## Mus musculus Golm1 Golgi membrane protein 1 [Q91XA2]

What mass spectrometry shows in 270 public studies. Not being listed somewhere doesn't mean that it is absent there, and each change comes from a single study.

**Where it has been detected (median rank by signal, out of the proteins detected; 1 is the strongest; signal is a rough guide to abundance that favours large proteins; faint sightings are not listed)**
  colon epithelium (Mus musculus with Citrobacter rodentium) [no. 53 of 6300 (1 study)]
  colon epithelial cells [no. 100 of 5800 (4 studies, 61 to 150)]
  colon enterocytes [no. 58 of 1500 (1 study)]
  intestinal crypts [no. 95 of 3800 (2 studies, 63 to 130)]
  colon secretory progenitor cells [no. 53 of 1100 (1 study)]
  distal colon [no. 140 of 6000 (1 study)]
  intestinal epithelial cells [no. 180 of 7300 (1 study)]
  proximal colon [no. 200 of 5900 (1 study)]
  colon absorptive progenitor cells [no. 110 of 1600 (1 study)]
  gastric epithelial cells [no. 300 of 4400 (1 study)]
  ear dermis [no. 210 of 2000 (1 study)]
  colonic mucus [no. 200 of 1500 (1 study)]
  colon crypt stem cells [no. 230 of 1600 (1 study)]
  hepatoma cells [no. 580 of 8600 (1 study)]
  amniotic fluid [no. 150 of 530 (1 study)]
  ileum [no. 500 of 6100 (1 study)]
  large intestine [no. 590 of 7300 (1 study)]
  small intestine epithelium [no. 480 of 4200 (2 studies, 420 to 540)]
  intestinal crypt (Paneth cell-enriched) [no. 240 of 1000 (1 study)]
  hematopoietic progenitor cells [no. 640 of 6600 (1 study)]
  colon [no. 460 of 3300 (12 studies, middle half 340 to 580)]
  Paneth cells (Mus musculus with Salmonella enterica) [no. 570 of 4600 (1 study)]
  Paneth cells [no. 580 of 4600 (1 study)]
  sublingual gland [no. 530 of 3900 (1 study)]
  cecum [no. 590 of 4200 (1 study)]
  intestinal organoids [no. 630 of 4600 (3 studies, 610 to 2900)]
  afferent mesenteric lymph [no. 220 of 330 (1 study)]
  colon (Mus musculus with Citrobacter rodentium) [no. 840 of 4700 (1 study)]
  stomach [no. 1100 of 7700 (3 studies, 1000 to 3300)]
  small intestine [no. 1000 of 6000 (2 studies, 720 to 1400)]
  colon tuft cells [no. 390 of 830 (1 study)]
  intestine [no. 1100 of 6000 (4 studies, 400 to 1800)]
  cecal submucosal edema [no. 660 of 2100 (1 study)]
  liver-recruited macrophages [no. 1100 of 4600 (1 study)]
  jejunum [no. 1300 of 5400 (3 studies, 880 to 1900)]
  blood serum [no. 460 of 680 (2 studies, 340 to 570)]
  AML12 cells [no. 1400 of 5800 (2 studies, 1300 to 1500)]
  full-grown oocytes [no. 860 of 2200 (1 study)]
  renal proximal tubule cells [no. 840 of 2000 (1 study)]
  ascites [no. 710 of 1500 (2 studies, 700 to 730)]
  spinal cord neural stem cells [no. 1400 of 5400 (1 study)]
  MII oocytes [no. 1200 of 3800 (2 studies, 890 to 1600)]
  4-cell embryo [no. 910 of 2000 (1 study)]
  pancreatic cancer organoids [no. 1400 of 5100 (1 study)]
  intestinal villus [no. 660 of 1000 (1 study)]
  cerebrospinal fluid [no. 940 of 1900 (3 studies, 770 to 1100)]
  microglia [no. 1700 of 6300 (7 studies, 700 to 2600)]
  bronchoalveolar lavage fluid [no. 730 of 1100 (1 study)]
  induced regulatory T cells [no. 1400 of 3800 (1 study)]
  kidney abscess (Mus musculus with Staphylococcus aureus) [no. 1100 of 2100 (1 study)]
  1-cell embryo [no. 1200 of 2500 (1 study)]
  2-cell embryo [no. 1100 of 2200 (1 study)]
  blood plasma [no. 1000 of 1900 (2 studies, 980 to 1100)]
  RIL-175 cells [no. 1000 of 1900 (1 study)]
  lacrimal gland [no. 920 of 1500 (1 study)]
  Hepa 1-6 cells [no. 1900 of 6100 (2 studies, 1200 to 2600)]
  cultured microglia [no. 2000 of 7000 (1 study)]
  embryo [no. 1800 of 5400 (2 studies, 1400 to 2200)]
  pancreatic cancer cells [no. 2100 of 7100 (1 study)]
  BMA3.1A7 cells [no. 2000 of 5500 (1 study)]
  oocytes and preimplantation embryos [no. 1400 of 2600 (1 study)]
  femur [no. 2100 of 6200 (1 study)]
  8-cell embryo [no. 1300 of 2400 (1 study)]
  pericytes [no. 2000 of 5000 (1 study)]
  T-cell blasts [no. 1800 of 4100 (1 study)]
  head [no. 2100 of 5800 (1 study)]
  KPK cells [no. 1700 of 3700 (1 study)]
  blood progenitor cells [no. 2600 of 8300 (1 study)]
  splenic red pulp macrophages [no. 2300 of 6400 (1 study)]
  oocytes [no. 1500 of 2800 (4 studies, 1000 to 2200)]
  Hoxb8-FL cells [no. 1500 of 2600 (1 study)]
  sperm [no. 1700 of 3400 (2 studies, 1600 to 1800)]
  spinal cord macrophages [no. 2700 of 8400 (1 study)]
  retinal progenitor cells [no. 2100 of 4700 (1 study)]
  osteoclasts [no. 1800 of 3400 (1 study)]
  abscess interface (Mus musculus with Staphylococcus aureus) [no. 1400 of 2200 (1 study)]
  neural stem cells [no. 2000 of 4000 (3 studies, 1500 to 3100)]
  Ba/F3 cells [no. 2300 of 5300 (2 studies, 2100 to 2500)]
  fibroblasts [no. 2800 of 7900 (1 study)]
  bone marrow-derived dendritic cells (Mus musculus with Murine coronavirus) [no. 1600 of 2600 (1 study)]
  KP-1 cells [no. 1900 of 3600 (1 study)]
  γδT17 cells [no. 2500 of 6100 (1 study)]
  BV-2 cells [no. 2500 of 6200 (3 studies, 2500 to 2600)]
  posterior presomitic mesoderm [no. 2800 of 7400 (1 study)]
  bone marrow-derived dendritic cells [no. 1700 of 2600 (1 study)]
  saliva [no. 1700 of 2700 (1 study)]
  reprogrammed hepatocytes [no. 2000 of 3800 (1 study)]
  embryonic stem cells [no. 2500 of 5700 (16 studies, middle half 2000 to 3100)]
  immortalized bone marrow-derived macrophages [no. 2600 of 6300 (1 study)]
  RAW264.7 cells [no. 2600 of 5700 (2 studies, 2200 to 3100)]
  pelvis [no. 2700 of 6100 (1 study)]
  pancreas [no. 3100 of 7900 (1 study)]
  peritoneal exudate cells [no. 2400 of 4700 (1 study)]
  podocytes [no. 3000 of 7400 (1 study)]
  morula [no. 2000 of 3300 (1 study)]
  small cell lung cancer cells [no. 2700 of 5700 (1 study)]
  Hoxb8 progenitor cells [no. 2400 of 4800 (1 study)]
  gastruloids [no. 2500 of 5000 (1 study)]
  mIMCD3 cells [no. 2600 of 5400 (1 study)]
  RAW264.7 cells (Mus musculus with Streptococcus suis) [no. 1900 of 2800 (1 study)]
  peritoneal macrophages [no. 3000 of 6800 (1 study)]
  CGR8 cells [no. 2800 of 6000 (1 study)]
  J774A.1 cells [no. 2800 of 5900 (1 study)]
  mast cells [no. 3000 of 6600 (1 study)]
  forebrain [no. 3200 of 7600 (1 study)]
  Hoxb8-derived neutrophils [no. 2300 of 3900 (1 study)]
  forearm bone [no. 3000 of 6400 (1 study)]
  bone marrow-derived macrophages [no. 3000 of 6300 (5 studies, 2500 to 4400)]
  pancreatic epithelial cells [no. 2800 of 5400 (1 study)]
  cortex [no. 3100 of 6700 (1 study)]
  MEF cells [no. 2700 of 5100 (1 study)]
  brain endothelial cells [no. 2800 of 5500 (1 study)]
  B16-F10 cells [no. 3300 of 7400 (1 study)]
  preCFU-E bone marrow progenitors [no. 2500 of 4400 (1 study)]
  astrocytes [no. 3000 of 6200 (1 study)]
  embryonic fibroblasts [no. 3100 of 6400 (12 studies, middle half 1800 to 3900)]
  cytotoxic T cells [no. 3100 of 6600 (5 studies, 2000 to 4600)]
  anterior presomitic mesoderm [no. 3400 of 7500 (1 study)]
  lung tumor [no. 2900 of 5500 (1 study)]
  Th17 cells [no. 3100 of 6000 (1 study)]
  NIH-3T3 cells [no. 3300 of 6800 (2 studies, 2200 to 4400)]
  natural killer cells [no. 2700 of 4600 (2 studies, 2200 to 3200)]
  alveolar type 2 cells [no. 2500 of 3700 (1 study)]
  skeletal muscle [no. 2800 of 4600 (1 study)]
  spleen [no. 3600 of 7500 (5 studies, 2400 to 4300)]
  E0771 cells [no. 3200 of 6000 (1 study)]
  lung [no. 3400 of 6600 (6 studies, 1600 to 5400)]
  lung fibroblasts [no. 3500 of 7100 (1 study)]
  MH22a cells [no. 3300 of 6300 (1 study)]
  glomerulus [no. 3400 of 6300 (3 studies, 3200 to 3700)]
  hippocampal CA pyramidal cell layer [no. 2600 of 3800 (1 study)]
  liver endothelial cells [no. 2800 of 4100 (1 study)]
  pancreatic islets [no. 3800 of 7200 (4 studies, 1500 to 4700)]
  cortical GFP-negative cells [no. 3000 of 4700 (1 study)]
  somites [no. 3900 of 7500 (1 study)]
  calvaria [no. 3000 of 4600 (1 study)]
  embryo head [no. 3900 of 7400 (1 study)]
  liver sinusoidal endothelial cells [no. 3700 of 6500 (1 study)]
  epididymal white adipose tissue [no. 3100 of 4400 (1 study)]
  bone marrow [no. 4100 of 7600 (2 studies)]
  CD8+ T cells [no. 3900 of 6800 (9 studies, middle half 3000 to 4200)]
  bone marrow inflammatory monocytes [no. 3900 of 6700 (1 study)]
  left atrium [no. 3500 of 5500 (1 study)]
  CD4+ T cells [no. 4000 of 7200 (4 studies, 3600 to 4600)]
  skin fibroblasts [no. 3500 of 5400 (1 study)]
  hippocampus [no. 4200 of 7600 (2 studies, 2800 to 5700)]
  immortalized macrophages [no. 3400 of 4900 (1 study)]
  MutuDC cells [no. 3900 of 6400 (1 study)]
  macrophages [no. 3600 of 5500 (2 studies, 3400 to 3800)]
  spinal cord stem cell cultures [no. 4300 of 7700 (1 study)]
  kidney glomerulus [no. 4600 of 8800 (1 study)]
  iKras PDAC cells [no. 3500 of 5100 (1 study)]
  heart [no. 3900 of 6000 (2 studies, 3200 to 4500)]
  right atrium [no. 3700 of 5500 (1 study)]
  Neuro-2a cells [no. 4300 of 7200 (2 studies, 3800 to 4800)]
  T cells [no. 4400 of 7400 (1 study)]
  gonadal adipose tissue [no. 4100 of 6400 (1 study)]
  cortical neurons [no. 4000 of 6000 (3 studies, 3800 to 5600)]
  pluripotent stem cells [no. 4300 of 7000 (1 study)]
  mammary xenograft tumor (Homo sapiens with Mus musculus) [no. 4700 of 8100 (1 study)]
  tenocytes [no. 4200 of 6200 (1 study)]
  ovary [no. 4800 of 7900 (1 study)]
  glomeruli [no. 5400 of 9700 (1 study)]
  B cells [no. 4700 of 7500 (1 study)]
  Th2 cells [no. 4600 of 7200 (2 studies, 4500 to 4700)]
  kidney [no. 4500 of 6800 (1 study)]
  ML-1 cells [no. 4700 of 7100 (1 study)]
  hippocampal neurons [no. 5000 of 8000 (1 study)]
  IMG microglial cells [no. 5100 of 7700 (2 studies, 5000 to 5100)]
  dorsal root ganglion [no. 5600 of 8800 (2 studies, 4900 to 6300)]
  brain [no. 6200 of 9700 (2 studies, 5800 to 6500)]

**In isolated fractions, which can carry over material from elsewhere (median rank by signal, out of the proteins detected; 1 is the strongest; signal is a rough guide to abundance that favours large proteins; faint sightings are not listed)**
  8661 pancreatic cancer cells, culture medium [no. 22 of 2600 (1 study)]
  embryonic stem cells, cell surface [no. 52 of 1000 (1 study)]
  pancreatic cancer cell lines, culture medium [no. 51 of 650 (1 study)]
  COPI vesicles [no. 64 of 560 (1 study)]
  pancreatic cancer cells, culture medium [no. 170 of 2800 (1 study)]
  9091 pancreatic cancer cells, culture medium [no. 240 of 2700 (1 study)]
  reprogrammed hepatocytes, culture medium [no. 260 of 1700 (1 study)]
  T-cell blasts, exosomes [no. 370 of 3100 (1 study)]
  intestine, integral membranes [no. 290 of 1900 (1 study)]
  intestinal organoids, mitochondria [no. 550 of 2700 (1 study)]
  T-cell blasts, T-cell immunological synaptosomes [no. 750 of 3300 (1 study)]
  astrocytes, culture medium [no. 880 of 3400 (1 study)]
  cancer-associated fibroblasts, culture medium [no. 960 of 3400 (1 study)]
  bone marrow, membranes [no. 1900 of 8900 (1 study)]

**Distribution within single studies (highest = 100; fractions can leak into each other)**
  intestinal crypt (Paneth cell-enriched) 100, intestinal villus 36, intestinal smooth muscle 13
  microglia 100, cultured microglia 20, BV-2 cells 12
  large intestine 100, small intestine 58, stomach 54, spleen 10, down to brain 4
  posterior presomitic mesoderm 100, anterior presomitic mesoderm 63, somites 44
  fractions of 4T1 cells: motile vesicles 100, 2800 g pellet 68, blebbisomes 24, small extracellular vesicles 15, down to large extracellular vesicles 15

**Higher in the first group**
  conditioned medium of lethally irradiated mouse 3T3-J2 fibroblast feeder cells | low-quality vs standard-quality feeder layer, medium at 16 h | 5.5-fold (n=3)
  CD19+ B cells sorted from lymph nodes of adult C57BL/6 mice | LPS and IL-4 (24 h) vs naive | 2.3-fold (n=3)
  B cells purified from lymph nodes of adult C57BL/6 mice | anti-CD40 (40 h) vs naive | 5.3-fold (n=3)
  B cells purified from lymph nodes of adult C57BL/6 mice | anti-CD40 + IL-4 (40 h) vs naive | 4.7-fold (n=3)
  B cells purified from lymph nodes of adult C57BL/6 mice | anti-IgM (40 h) vs naive | 6.7-fold (n=3)
  B cells purified from lymph nodes of adult C57BL/6 mice | anti-IgM + anti-CD40 (40 h) vs naive | 5.5-fold (n=3); this study has 2 more such comparisons
  primary CD4+ T cells from mice transduced with an empty vector | CD3/CD28 activation for 24 h vs non-stimulated, empty vector | 1.6-fold (n=4)
  primary CD4+ T cells from mice transduced with an empty vector | CD3/CD28 activation for 48 h vs non-stimulated, empty vector | 2.1-fold (n=4)
  EpCAM+ colonic epithelial cells sorted from distal colon of C57BL/6 mice | wild-type C. rodentium-attached cells (6 dpi) vs uninfected | 1.8-fold (n=3)
  EpCAM+ colonic epithelial cells sorted from distal colon of C57BL/6 mice | CRM12 C. rodentium-attached cells (6 dpi) vs uninfected | 1.7-fold (n=3)
  mouse embryonic fibroblasts and early iPSC colonies during reprogramming with Yamanaka factors | CYLD-deficient vs wild-type, day 3 of reprogramming | 2.9-fold (n=3)
  mouse embryonic fibroblasts and early iPSC colonies during reprogramming with Yamanaka factors | CYLD-deficient vs wild-type, day 4 of reprogramming | 2.6-fold (n=3)
  mouse embryonic fibroblasts and early iPSC colonies during reprogramming with Yamanaka factors | day 3 vs day 0 of reprogramming, CYLD-deficient | 1.5-fold (n=3)
  mouse E14Tg2a embryonic stem cells | serum/LIF steady state vs 2iL ground state | 1.5-fold (n=3)
  mouse E14Tg2a embryonic stem cells | 2iL to serum/LIF for 7 days vs 2iL | 1.8-fold (n=3)
  mouse H2.35 liver epithelial cells | 0.3 µM remdesivir plus 6 µM ivermectin vs infected DMSO control | 4.1-fold (n=3)
  mouse H2.35 liver epithelial cells | 10 µM remdesivir vs infected DMSO control | 2.7-fold (n=3)
  RNA-crosslinked protein interface fraction (OOPS) of mouse iKras pancreatic ductal adenocarcinoma cells | Kras G12D induction (doxycycline 24 h) vs uninduced | 1.9-fold (n=6)
  intestinal epithelial cells isolated from the colon of mice | wild-type Citrobacter rodentium infection vs uninfected | 1.5-fold (n=2)
  mitochondria isolated from liver of adult C3H/HeJ mice | DEN-induced tumor vs saline-treated liver | 17-fold (n=8)
  mitochondria isolated from liver of adult C3H/HeJ mice | DEN-induced tumor vs nontumor tissue of DEN-treated mice | 13-fold (n=9)
  liver of mice fed a choline-deficient, L-amino acid-defined, high-fat diet | CGI-58 ASO vs control ASO, both on CDAHFD | 1.6-fold (n=6)
  liver of male C57BL/6 mice | CCl4 vs olive oil control | 5.6-fold (n=3)
  livers of adult female mice after 24 h fasting | hepatocyte Tsc1 knockout with RagA GTP vs wild type | 1.9-fold (n=4)
  cytoplasmic fraction of livers from 3-month-old C57BL/6 mice | hepatocyte-specific Atg7 knockout vs control | 15-fold
  cytoplasmic fraction of livers from 3-month-old C57BL/6 mice | hepatocyte Atg7 knockout with p62 S351A vs control | 17-fold
  cytoplasmic fraction of livers from 3-month-old C57BL/6 mice | hepatocyte Atg7 knockout with p62 T352A vs control | 14-fold
  lungs of adult mice with doxycycline-inducible Nedd4-2 deletion in lung epithelial cells and littermate controls | Nedd4-2 conditional knockout vs control, both on vehicle food | 1.9-fold (n=8)
  lung tissue of mice | bleomycin-induced fibrosis at day 28 vs healthy day 0 | 1.5-fold (n=4)
  quiescent primary lung fibroblasts from mice, grown to confluence in culture | 32 °C vs 37 °C, both in 350 mOsm/l medium | 1.5-fold (n=2)
  cultured primary mouse mast cells | IgE and IL-4 vs untreated | 1.6-fold (n=4)
  mouse MH22a hepatoma cells | tirapazamine-resistant subline (kept in 5 µM tirapazamine) vs parental line | 2.3-fold (n=3)
  oocytes isolated from mouse ovaries | postnatal day 5 vs day 2 | 4-fold (n=6)
  oocytes isolated from mouse ovaries | postnatal day 15 vs day 10 | 1.7-fold (n=6)
  pancreas of mice | cerulein-induced acute pancreatitis vs sham | 1.8-fold (n=6)
  right ventricle of mice | Pkp2 conditional knockout vs control | 1.4-fold (n=5)

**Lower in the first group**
  secreted proteins in concentrated culture supernatant of mouse 9091 pancreatic cancer cells | trametinib plus nintedanib (3 days) vs untreated | 11-fold (n=3)
  secreted proteins in concentrated culture supernatant of mouse 9091 pancreatic cancer cells | trametinib plus nintedanib (7 days) vs untreated | 15-fold (n=3)
  mouse Ba/F3 cells expressing FLT3-ITD with the insertion in the juxtamembrane domain | quizartinib (24 h) vs untreated | 1.7-fold (n=4)
  mouse Ba/F3 cells expressing FLT3-ITD with the insertion in the tyrosine kinase domain | quizartinib (24 h) vs untreated | 1.7-fold (n=4)
  blastocysts from C57BL/6J female x PWK/PhJ male mice, cultured in vitro from 8-cell embryos vs full-grown oocytes of C57BL/6J female mice | blastocyst vs full-grown oocyte | 14-fold (n=2)
  single pre-implantation mouse embryos | FOXO inhibitor vs none, both with L-carnitine under mTOR inhibitor for 5 days | 1.6-fold (n=5)
  membrane fraction of bone marrow cells from INR leukemic mice co-cultured with bone marrow endothelial cells | Compound 27 Elovl1 inhibitor (7 days) vs vehicle | 1.6-fold (n=3)
  mouse C3H10T1/2 cells | Acly shRNA knockdown vs control | 1.7-fold (n=3)
  cecum of adult female C57BL/6J mice | germ-free vs conventional microbiota | 2.2-fold (n=7)
  mouse Hepa1-6 hepatoma cells | 6-AN/Cys@ZIF-8 (24 h) vs untreated | 1.8-fold (n=4)
  immortalized mouse macrophages with CRISPR MARCKS knockout | LPS (24 h) vs untreated, in MARCKS knockout cells | 2.6-fold (n=3)
  J774.2 mouse macrophage cells | Mycobacterium tuberculosis infection (MOI 5, 24 h) vs uninfected | 1.8-fold (n=3)
  kidney of C57BL/6J mice | 4 weeks vs 1 week of age | 1.5-fold (n=10)
  liver of male C57BL/6 mice | NPLC0393 vs no NPLC0393, both with CCl4 | 2.7-fold (n=3)
  liver of C57BL/6J mice | 4 weeks vs 1 week of age | 2.3-fold (n=10)
  quiescent primary lung fibroblasts from mice, grown to confluence in culture | 450 mOsm/l medium vs 350 mOsm/l control, both at 37 °C | 1.9-fold (n=2)
  cultured primary mouse mast cells | IgE and IL-33 vs untreated | 1.8-fold (n=4)
  neural stem cells differentiated in culture from mouse E14 embryonic stem cells | Mettl9 knockout vs wild type | 2.2-fold (n=3)
  oocytes isolated from mouse ovaries | postnatal day 21 vs day 15 | 1.5-fold (n=6)
  primary hepatocytes isolated from liver of adult male C57BL/6NTac mice and 2D-cultured vs liver of adult male C57BL/6NTac mice | 24 h 2D culture of primary hepatocytes vs whole liver | 2.8-fold (n=8)
  serum-free conditioned medium of mouse RAW264.7 macrophage cells | DMXAA (4 h) vs DMSO | 1.7-fold (n=3)
  RAW264.7-Dox-Cas9 mouse macrophage cells with Cas9 induced by doxycycline | Psmb7 knockout vs ROSA control knockout, untreated | 1.5-fold (n=3)
  RAW264.7-Dox-Cas9 mouse macrophage cells with Cas9 induced by doxycycline | Psmb7 knockout vs ROSA control knockout, both stimulated with LPS | 1.6-fold (n=3)

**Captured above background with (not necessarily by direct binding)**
  TurboID streptavidin pull-downs from mouse embryonic fibroblast cells | TurboID pull-down vs general negative control | 2.5-fold (n=5)
  EU-RNA click-chemistry pull-downs from mouse embryonic stem cells | EU-labelled vs no-EU control, 0 h of NANOG degradation | quantified only in EU 0 h (n=3)
  EU-RNA click-chemistry pull-downs from mouse embryonic stem cells | EU-labelled vs no-EU control, 2 h of NANOG degradation | quantified only in EU 2 h (n=3)
  EU-RNA click-chemistry pull-downs from mouse embryonic stem cells | EU-labelled vs no-EU control, 6 h of NANOG degradation | quantified only in EU 6 h (n=3)

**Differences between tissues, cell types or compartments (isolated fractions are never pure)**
  extracellular vesicles from mouse 4T1 breast cancer cells | MoVes vs small EVs | 7.2-fold higher (n=3)
  extracellular vesicles from mouse 4T1 breast cancer cells | MoVes vs large EVs | 5.9-fold higher (n=3)
  Mus musculus | isolated brain endothelial cells vs full brain tissue | quantified only in Brain endothelial cells (n=4)
  Salmonella-infected cecal mucosa of adult C57BL/6 mice, laser-capture microdissected, day 3 after infection | FnBPA5-positive vs FnBPA5-negative regions | 3.5-fold lower (n=4)
  Mus musculus | secretory progenitors and deep crypt secretory cells vs stem cells | 3.4-fold higher (n=3)
  Mus musculus | tuft cells vs secretory progenitors and deep crypt secretory cells | 10-fold lower (n=3)
  FACS-sorted cells from mouse embryonic stem cell-derived gastruloids | BFP-positive vs reporter-negative cells | 3.6-fold lower (n=3)
  laser-capture microdissected regions of mouse small intestine | crypt region (Paneth cell-enriched) vs villi | 2.7-fold higher (n=3)
  laser-capture microdissected regions of mouse small intestine | crypt region (Paneth cell-enriched) vs smooth muscle | 7.9-fold higher (n=3)
  Mus musculus | abscess vs cortex, 4 days post infection | quantified only in Abscess 4 dpi (n=3)
  Mus musculus | preCFU-E vs preMegE, both wild type | 3.2-fold higher (n=3)
  Mus musculus | epithelial cell-enriched fraction vs whole jejunum tissue | 1.6-fold higher (n=9)
  Mus musculus T-cell blasts | TIS vs parental cell lysate | 6-fold higher (n=3)
  Mus musculus T-cell blasts | exosomes vs parental cell lysate | 28-fold higher (n=3)
  Mus musculus T-cell blasts | TIS vs parental cell lysate | 16-fold higher (n=3)
  Mus musculus T-cell blasts | exosomes vs parental cell lysate | 2.1-fold higher (n=3)

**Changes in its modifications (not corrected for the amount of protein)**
  S213 phosphorylation (Q91XA2): mouse 3T3-L1 adipocytes differentiated in culture | chronic insulin vs untreated, both insulin-stimulated | 1.7-fold higher (n=4)
  S213 phosphorylation (Q91XA2): mouse 3T3-L1 adipocytes differentiated in culture | dexamethasone vs untreated, both insulin-stimulated | 1.6-fold lower (n=4)
  S213 phosphorylation (Q91XA2): mouse 3T3-L1 adipocytes differentiated in culture | TNF vs untreated, both insulin-stimulated | 3.9-fold higher (n=4)
  S213 phosphorylation (Q91XA2): mouse 3T3-L1 adipocytes differentiated in culture | TNF vs untreated, both unstimulated | 3.3-fold higher (n=4)
  S213 phosphorylation (Q91XA2): hippocampus of adult male C57BL/6N mice | pilocarpine-induced status epilepticus vs mock treatment, both 24 h after, diazepam given to both | 1.4-fold higher (n=4)
  S213 phosphorylation (Q91XA2): quiescent primary lung fibroblasts from mice, grown to confluence in culture | 450 mOsm/l medium vs 350 mOsm/l control, both at 37 °C | 1.8-fold lower (n=2)
  S213 phosphorylation (Q91XA2): quiescent primary lung fibroblasts from mice, grown to confluence in culture | 32 °C vs 37 °C, both in 350 mOsm/l medium | 2.1-fold higher (n=2)
  S213 phosphorylation (Q91XA2): mouse NMuMG mammary epithelial cells stably expressing the indicated construct | Fgfr2 lacking exon 18 overexpression vs GFP | 1.5-fold lower (n=4)
  S213 O-GalNAc glycosylation (Q91XA2): submandibular gland of six-month-old male mice | Galnt3 knockout vs wild type | 3.7-fold lower (n=2)
  S238 O-GalNAc glycosylation (Q91XA2): submandibular gland of six-month-old male mice | Galnt3 knockout vs wild type | 1.3-fold lower (n=2)
  S319 phosphorylation (Q91XA2): hippocampus of adult male C57BL/6N mice | pilocarpine-induced status epilepticus vs mock treatment, both 4 h after, diazepam given to both | 1.8-fold lower (n=4)
  S319 phosphorylation (Q91XA2): quiescent primary lung fibroblasts from mice, grown to confluence in culture | 450 mOsm/l medium vs 350 mOsm/l control, both at 37 °C | 3.9-fold lower (n=2)
  S319 phosphorylation (Q91XA2): quiescent primary lung fibroblasts from mice, grown to confluence in culture | 32 °C vs 37 °C, both in 350 mOsm/l medium | 3.1-fold higher (n=2)
  S341 phosphorylation (Q91XA2): quiescent primary lung fibroblasts from mice, grown to confluence in culture | 450 mOsm/l medium vs 350 mOsm/l control, both at 37 °C | 3.8-fold lower (n=2)
  S341 phosphorylation (Q91XA2): quiescent primary lung fibroblasts from mice, grown to confluence in culture | 32 °C vs 37 °C, both in 350 mOsm/l medium | 3.2-fold higher (n=2)
  T250 O-GalNAc glycosylation (Q91XA2): submandibular gland of six-month-old female mice | Galnt3 knockout vs wild type | 2.2-fold lower (n=2)
  T250 O-GalNAc glycosylation (Q91XA2): submandibular gland of six-month-old male mice | Galnt3 knockout vs wild type | 1.8-fold lower (n=2)
  Y332 phosphorylation (Q91XA2): quiescent primary lung fibroblasts from mice, grown to confluence in culture | 450 mOsm/l medium vs 350 mOsm/l control, both at 37 °C | 4.6-fold lower (n=2)
  Y332 phosphorylation (Q91XA2): quiescent primary lung fibroblasts from mice, grown to confluence in culture | 32 °C vs 37 °C, both in 350 mOsm/l medium | 2.5-fold higher (n=2)